mgl (Megalin, isoform A), Drosophila melanogaster

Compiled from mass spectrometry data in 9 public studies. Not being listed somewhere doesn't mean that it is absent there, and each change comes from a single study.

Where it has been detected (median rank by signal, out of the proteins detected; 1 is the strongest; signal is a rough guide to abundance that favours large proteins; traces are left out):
- trachea; rank 150 of 700 (1 study)
- head; rank 610 of 5300 (3 studies, 540 to 2200)
- testis; rank 1300 of 5700 (1 study)
- prepupa; rank 1600 of 6900 (1 study)
- larva; rank 1900 of 5100 (2 studies, 1400 to 2400)

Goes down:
- salm knockdown vs wild type, in indirect flight muscles of adult Drosophila melanogaster: 1.6-fold (n=2)

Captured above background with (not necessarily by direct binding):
- active TurboID-Rab2 Q65L vs inactive TurboID-Rab2 S20N, in streptavidin pull-downs of biotinylated proteins from flies with pan-neuronal expression of TurboID-Rab2: 4.5-fold (n=4)

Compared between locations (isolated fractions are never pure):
- jump muscle vs flight muscle, in Drosophila melanogaster: 1.7-fold lower (n=2)